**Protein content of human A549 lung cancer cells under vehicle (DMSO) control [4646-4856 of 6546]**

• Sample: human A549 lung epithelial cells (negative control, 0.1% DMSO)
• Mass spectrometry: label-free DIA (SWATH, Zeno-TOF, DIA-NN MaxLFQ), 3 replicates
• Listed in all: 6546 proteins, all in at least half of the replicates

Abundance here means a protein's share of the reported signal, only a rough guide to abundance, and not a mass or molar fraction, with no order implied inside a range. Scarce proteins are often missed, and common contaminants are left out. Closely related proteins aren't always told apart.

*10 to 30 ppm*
gene_name	description
AAMDC	Mth938 domain-containing protein
ACAD11	Acyl-CoA dehydrogenase family member 11
ACOT8	Acyl-coenzyme A thioesterase 8
ACOX3	Peroxisomal acyl-coenzyme A oxidase 3
ACSM3	Acyl-coenzyme A synthetase ACSM3, mitochondrial
ACY3	N-acyl-aromatic-L-amino acid amidohydrolase (carboxylate-forming)
AKAP17A	A-kinase anchor protein 17A
ALKBH2	DNA oxidative demethylase ALKBH2
ARHGEF10L	Rho guanine nucleotide exchange factor 10-like protein
ATP2B4	Plasma membrane calcium-transporting ATPase 4
ATP2C1	Calcium-transporting ATPase type 2C member 1
ATP7A	Copper-transporting ATPase 1
ATP9A	Probable phospholipid-transporting ATPase IIA
AVEN	Cell death regulator Aven
B3GLCT	Beta-1,3-glucosyltransferase
B4GALT7	Beta-1,4-galactosyltransferase 7
B4GAT1	Beta-1,4-glucuronyltransferase 1
BAIAP2L2	BAR/IMD domain-containing adapter protein 2-like 2
BAK1	Bcl-2 homologous antagonist/killer
BCAS3	BCAS3 microtubule associated cell migration factor
BCAT1	Branched-chain-amino-acid aminotransferase, cytosolic
BORCS7	BLOC-1-related complex subunit 7
CACTIN	Splicing factor Cactin
CAMLG	Guided entry of tail-anchored proteins factor CAMLG
CC2D1B	Coiled-coil and C2 domain-containing protein 1B
CDK16	Cyclin-dependent kinase 16
CDYL	Chromodomain Y-like protein
CEP120	Centrosomal protein of 120 kDa
CHAF1B	Chromatin assembly factor 1 subunit B
CHKA	Choline kinase alpha
CKB	Creatine kinase B-type
CLK4	Dual specificity protein kinase CLK4
CLN3	Battenin
COA1	Cytochrome c oxidase assembly factor 1 homolog
COL7A1	Collagen alpha-1(VII) chain
CPNE8	Copine-8
CRABP1	Cellular retinoic acid-binding protein 1
CWC27	Spliceosome-associated protein CWC27 homolog
CYHR1	Cysteine and histidine-rich protein 1
DCAF6	DDB1- and CUL4-associated factor 6
DDX59	Probable ATP-dependent RNA helicase DDX59
DIPK2A	Divergent protein kinase domain 2A
DIS3L	DIS3-like exonuclease 1
DLG5	Disks large homolog 5
DOHH	Deoxyhypusine hydroxylase
DOLPP1	Dolichyldiphosphatase 1
DYSF	Dysferlin
EED	Polycomb protein EED
EEF2K	Eukaryotic elongation factor 2 kinase
EHBP1L1	EH domain-binding protein 1-like protein 1
EIF1AX	Eukaryotic translation initiation factor 1A, X-chromosomal
EIF3J	Eukaryotic translation initiation factor 3 subunit J
ENOSF1	Mitochondrial enolase superfamily member 1
ENTPD6	Ectonucleoside triphosphate diphosphohydrolase 6
EOGT	EGF domain-specific O-linked N-acetylglucosamine transferase
EPB41	Protein 4.1
EPHB2	Ephrin type-B receptor 2
ERCC3	General transcription and DNA repair factor IIH helicase/translocase subunit XPB
EXD2	Exonuclease 3'-5' domain-containing protein 2
FANCD2	Fanconi anemia group D2 protein
FBXO17	F-box only protein 17
FKBP15	FK506-binding protein 15
FN3K	Fructosamine-3-kinase
FTSJ1	tRNA (cytidine(32)/guanosine(34)-2'-O)-methyltransferase
FYTTD1	UAP56-interacting factor
GATD1	Glutamine amidotransferase-like class 1 domain-containing protein 1
GEMIN6	Gem-associated protein 6
GOLPH3L	Golgi phosphoprotein 3-like
GPAT4	Glycerol-3-phosphate acyltransferase 4
GPATCH1	G patch domain-containing protein 1
GSTM3	Glutathione S-transferase Mu 3
HEATR5B	HEAT repeat-containing protein 5B
HFE	Hereditary hemochromatosis protein
HGSNAT	Heparan-alpha-glucosaminide N-acetyltransferase
HIF1AN	Hypoxia-inducible factor 1-alpha inhibitor
HLCS	Biotin--protein ligase
HMMR	Hyaluronan mediated motility receptor
HOOK1	Protein Hook homolog 1
IBA57	Iron-sulfur cluster assembly factor IBA57, mitochondrial
IBTK	Inhibitor of Bruton tyrosine kinase
ID1	DNA-binding protein inhibitor ID-1
ISCA1	Iron-sulfur cluster assembly 1 homolog, mitochondrial
KBTBD2	Kelch repeat and BTB domain-containing protein 2
KIAA1217	Sickle tail protein homolog
KIAA2012	Uncharacterized protein KIAA2012
KIF22	Kinesin-like protein KIF22
KIF3A	Kinesin-like protein KIF3A
KLF5	Krueppel-like factor 5
KNOP1	Lysine-rich nucleolar protein 1
LDLR	Low-density lipoprotein receptor
LIN7C	Protein lin-7 homolog C
LPIN1	Phosphatidate phosphatase LPIN1
LRCH3	DISP complex protein LRCH3
LRRC14	Leucine-rich repeat-containing protein 14
LRRC41	Leucine-rich repeat-containing protein 41
MAFK	Transcription factor MafK
MANBA	Beta-mannosidase
MARCHF5	E3 ubiquitin-protein ligase MARCHF5
MECP2	Methyl-CpG-binding protein 2
MFN1	Mitofusin-1
MICAL1	[F-actin]-monooxygenase MICAL1
MLST8	Target of rapamycin complex subunit LST8
MMTAG2	Multiple myeloma tumor-associated protein 2
MORC2	ATPase MORC2
MORF4L2	Mortality factor 4-like protein 2
MTMR12	Myotubularin-related protein 12
NAGA	Alpha-N-acetylgalactosaminidase
NAXD	ATP-dependent (S)-NAD(P)H-hydrate dehydratase
NCOR1	Nuclear receptor corepressor 1
NECTIN3	Nectin-3
NEDD1	Protein NEDD1
NENF	Neudesin
NEPRO	Nucleolus and neural progenitor protein
NF2	Merlin
NHLRC3	NHL repeat-containing protein 3
NLRX1	NLR family member X1
NOCT	Nocturnin
NOL7	U3 small nucleolar RNA-associated protein NOL7
NR2F2	COUP transcription factor 2
NRBF2	Nuclear receptor-binding factor 2
NTHL1	Endonuclease III-like protein 1
NUDT14	Uridine diphosphate glucose pyrophosphatase NUDT14
PAPPA	Pappalysin-1
PARL	Presenilin-associated rhomboid-like protein, mitochondrial
PBRM1	Protein polybromo-1
PCDH9	Protocadherin-9
PCDHGC5	Protocadherin gamma-C5
PCF11	Pre-mRNA cleavage complex 2 protein Pcf11
PDSS2	All trans-polyprenyl-diphosphate synthase PDSS2
PEX11B	Peroxisomal membrane protein 11B
PGPEP1	Pyroglutamyl-peptidase 1
PHPT1	14 kDa phosphohistidine phosphatase
PIEZO1	Piezo-type mechanosensitive ion channel component 1
PIGG	GPI ethanolamine phosphate transferase 2, catalytic subunit
PLPP6	Polyisoprenoid diphosphate/phosphate phosphohydrolase PLPP6
POGLUT2	Protein O-glucosyltransferase 2
POM121C	Nuclear envelope pore membrane protein POM 121C
PPP1R13L	RelA-associated inhibitor
PPP1R3D	Protein phosphatase 1 regulatory subunit 3D
PPP1R9A	Neurabin-1
PRAG1	Inactive tyrosine-protein kinase PRAG1
PSMG3	Proteasome assembly chaperone 3
RAB12	Ras-related protein Rab-12
RAB3D	Ras-related protein Rab-3D
RABEP1	Rab GTPase-binding effector protein 1
RAD9A	Cell cycle checkpoint control protein RAD9A
RAP2C	Ras-related protein Rap-2c
RAPH1	Ras-associated and pleckstrin homology domains-containing protein 1
RARS2	Probable arginine--tRNA ligase, mitochondrial
RBMX2	RNA-binding motif protein, X-linked 2
RFFL	E3 ubiquitin-protein ligase rififylin
RHBDD2	Rhomboid domain-containing protein 2
RHBDF2	Inactive rhomboid protein 2
RIN1	Ras and Rab interactor 1
RMND1	Required for meiotic nuclear division protein 1 homolog
RNF10	E3 ubiquitin-protein ligase RNF10
RNF123	E3 ubiquitin-protein ligase RNF123
RPP14	Ribonuclease P protein subunit p14
RRP7A	Ribosomal RNA-processing protein 7 homolog A
RSL24D1	Probable ribosome biogenesis protein RLP24
SCAF4	SR-related and CTD-associated factor 4
SDHC	Succinate dehydrogenase cytochrome b560 subunit, mitochondrial
SELENOS	Selenoprotein S
SERINC3	Serine incorporator 3
SH3D19	SH3 domain-containing protein 19
SHANK2	SH3 and multiple ankyrin repeat domains protein 2
SLC30A6	Zinc transporter 6
SLC35E1	Solute carrier family 35 member E1
SLC5A6	Sodium-dependent multivitamin transporter
SNX7	Sorting nexin-7
SPIN1	Spindlin-1
SRP19	Signal recognition particle 19 kDa protein
STAT2	Signal transducer and activator of transcription 2
STK11IP	Serine/threonine-protein kinase 11-interacting protein
STX3	Syntaxin-3
SUGP1	SURP and G-patch domain-containing protein 1
SVIL	Supervillin
SYT1	Synaptotagmin-1
TAF5L	TAF5-like RNA polymerase II p300/CBP-associated factor-associated factor 65 kDa subunit 5L
TCF25	Ribosome quality control complex subunit TCF25
TEP1	Telomerase protein component 1
TFPI	Tissue factor pathway inhibitor
TIMM17A	Mitochondrial import inner membrane translocase subunit Tim17-A
TLCD4	TLC domain-containing protein 4
TMCC1	Transmembrane and coiled-coil domains protein 1
TMED8	Protein TMED8
TMEM223	Transmembrane protein 223
TMF1	TATA element modulatory factor
TMUB2	Transmembrane and ubiquitin-like domain-containing protein 2
TNS1	Tensin-1
TRIM24	Transcription intermediary factor 1-alpha
TRIM65	E3 ubiquitin-protein ligase TRIM65
TRMU	Mitochondrial tRNA-specific 2-thiouridylase 1
TTC13	Tetratricopeptide repeat protein 13
TTC28	Tetratricopeptide repeat protein 28
TUBB4A	Tubulin beta-4A chain
TYMP	Thymidine phosphorylase
TYSND1	Peroxisomal leader peptide-processing protease
UBAP1	Ubiquitin-associated protein 1
ULK3	Serine/threonine-protein kinase ULK3
VARS2	Valine--tRNA ligase, mitochondrial
VEZT	Vezatin
VPS11	Vacuolar protein sorting-associated protein 11 homolog
WDR89	WD repeat-containing protein 89
WDR91	WD repeat-containing protein 91
WRAP53	Telomerase Cajal body protein 1
YIF1A	Protein YIF1A
ZBTB7B	Zinc finger and BTB domain-containing protein 7B
ZFP36L2	mRNA decay activator protein ZFP36L2
ZMYND8	MYND-type zinc finger-containing chromatin reader ZMYND8
ZZEF1	Zinc finger ZZ-type and EF-hand domain-containing protein 1